**Arabidopsis thaliana ATML1 – Homeobox-leucine zipper protein MERISTEM L1**

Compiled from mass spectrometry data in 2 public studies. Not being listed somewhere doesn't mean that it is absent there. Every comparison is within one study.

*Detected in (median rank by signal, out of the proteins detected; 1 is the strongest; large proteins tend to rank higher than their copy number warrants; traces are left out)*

- leaf epidermis (Arabidopsis thaliana with Fusarium graminearum)	#2500 of 3600 (1 study)

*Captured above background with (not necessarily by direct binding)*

- GFP-trap pull-downs from nuclei of Arabidopsis thaliana shoot tissue; AP1 pull-down vs YFP alone: quantified only in AP1 bait (n=3)
- GFP-trap pull-downs from nuclei of Arabidopsis thaliana shoot tissue; CHR4 pull-down vs YFP alone: quantified only in CHR4 bait (n=3)